# NPEPPS (Aminopeptidase) in Cavia porcellus

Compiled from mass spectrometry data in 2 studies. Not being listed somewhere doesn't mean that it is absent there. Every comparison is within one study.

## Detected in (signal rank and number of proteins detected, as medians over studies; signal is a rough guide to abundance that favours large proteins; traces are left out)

retina; #130 of 6600 (1 study)
choroid; #180 of 6700 (1 study)
sclera; #260 of 6100 (1 study)
cochlea; #230 of 1300 (1 study)